Trim72, Tripartite motif-containing protein 72, Mus musculus

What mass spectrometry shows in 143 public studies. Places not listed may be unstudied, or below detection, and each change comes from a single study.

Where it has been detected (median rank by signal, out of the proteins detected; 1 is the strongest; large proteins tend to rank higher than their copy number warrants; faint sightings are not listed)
muscle; #99 of 3500 (3 studies, 98 to 100)
rectus femoris muscle; #100 of 2700 (1 study)
diaphragm; #180 of 6100 (1 study)
heart infarct border zone; #130 of 2900 (1 study)
triceps brachii muscle; #120 of 2000 (1 study)
left ventricle; #180 of 4600 (7 studies, 99 to 340)
soleus muscle; #150 of 2700 (9 studies, middle half 100 to 160)
right ventricle; #210 of 4800 (4 studies, 120 to 240)
left atrium; #220 of 5300 (2 studies, 160 to 280)
extensor digitorum longus muscle; #180 of 3400 (2 studies, 180 to 190)
skeletal muscle; #190 of 3000 (18 studies, middle half 160 to 260)
tibialis anterior muscle; #160 of 1900 (4 studies, 110 to 250)
heart; #210 of 3400 (38 studies, middle half 180 to 260)
right atrium; #270 of 5500 (2 studies, 210 to 340)
heart left ventricle; #220 of 2900 (7 studies, 110 to 620)
cardiomyocytes; #170 of 1600 (4 studies, 120 to 290)
flexor digitorum brevis muscle; #180 of 1700 (1 study)
skeletal muscle fibers; #170 of 1500 (3 studies, 160 to 480)
quadriceps muscle; #250 of 3100 (3 studies, 190 to 270)
gastrocnemius muscle; #220 of 2300 (8 studies, middle half 190 to 240)
muscle-tendon junction; #290 of 3400 (1 study)
C2C12 myotubes; #400 of 3700 (4 studies, 80 to 850)
tendon; #640 of 3600 (1 study)
back skin; #810 of 3600 (1 study)
aortic root; #680 of 2400 (1 study)
forepaw; #810 of 3500 (1 study)
muscle stem cells; #1100 of 5900 (2 studies, 430 to 1800)
thoracic aorta; #1300 of 7900 (1 study)
blood plasma; #1200 of 2400 (1 study)
primary myoblasts; #2200 of 5000 (2 studies, 2100 to 2200)
brown adipose tissue; #2800 of 6000 (5 studies, 870 to 5100)
hypothalamus; #3200 of 6000 (1 study)
neuroblastoma tumor; #4000 of 8200 (2 studies, 3000 to 5100)
pelvis; #3500 of 6100 (1 study)
lung; #3600 of 6300 (8 studies, middle half 3300 to 3800)
sciatic nerve; #3900 of 7000 (3 studies, 2300 to 5000)
mammary xenograft tumor (Homo sapiens with Mus musculus); #4300 of 8100 (1 study)
bone marrow; #4200 of 7600 (2 studies, 3900 to 4600)
forearm bone; #4300 of 6400 (1 study)

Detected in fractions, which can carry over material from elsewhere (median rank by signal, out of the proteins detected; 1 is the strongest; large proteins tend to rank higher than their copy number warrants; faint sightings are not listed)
skeletal muscle, soluble fraction; #100 of 3100 (1 study)
heart left ventricle, soluble fraction; #160 of 3800 (1 study)
heart, membranes; #170 of 3800 (2 studies, 140 to 190)
skeletal muscle, integral membranes; #97 of 1100 (1 study)
triceps brachii muscle, soluble fraction; #81 of 720 (1 study)
skeletal muscle, cytosol; #130 of 1500 (1 study)
heart, integral membranes; #110 of 1100 (1 study)
gastrocnemius muscle, soluble fraction; #240 of 4300 (1 study)
skeletal muscle, myofibrillar fraction; #140 of 1100 (1 study)
skeletal muscle, insoluble fraction; #210 of 1800 (1 study)
heart, mitochondria; #260 of 1500 (6 studies, 78 to 670)
primary myoblasts, cytoplasm; #510 of 3800 (1 study)
C2C12 myotubes, culture medium; #330 of 1200 (1 study)
heart, decellularized extracellular matrix; #510 of 2600 (1 study)

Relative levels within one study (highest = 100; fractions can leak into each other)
left ventricle 100, right ventricle 91, left atrium 41, right atrium 30
skeletal muscle 100, heart 87, spleen 43, kidney 36, down to telencephalon 28
heart 100, skeletal muscle 69, bone marrow 1, lung 1
paw skin 100, sciatic nerve 41

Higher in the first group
ERK inhibitor (24 h) vs DMSO [primary myoblasts isolated from mouse gastrocnemius muscle and expanded in culture]: 9.2-fold (n=3)

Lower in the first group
T-cadherin siRNA vs control siRNA [C2C12 mouse myotubes]: 1.6-fold (n=4)
sorafenib vs DMSO [C2C12 mouse myotubes]: 2-fold (n=3)
RDEB vs wild type, 10 weeks old [forepaws of mice]: 3.2-fold (n=3)
Bud23 knockout (Mck-Cre) vs Cre-negative littermate control [hearts of 26-day-old Bud23 fl/fl mice]: 1.7-fold (n=3)
heterozygous Chchd10 mutant knock-in vs wild type [heart tissue of mice]: 1.8-fold (n=4)
Pkp2 conditional knockout vs control [right ventricle of mice]: 1.4-fold (n=5)

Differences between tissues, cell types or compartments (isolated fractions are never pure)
left atrium vs left ventricle [heart tissue of mice]: 2.4-fold lower (n=3)
right atrium vs right ventricle [heart tissue of mice]: 3-fold lower (n=3)
type IIb vs type I fibers [myosin-heavy-chain-immunolabeled, laser-microdissected skeletal muscle fibers from soleus and tibialis anterior of wild-type mice]: 3.1-fold lower (n=15)
type IIx vs type I fibers [myosin-heavy-chain-immunolabeled, laser-microdissected skeletal muscle fibers from soleus and tibialis anterior of wild-type mice]: 3.1-fold lower (n=13)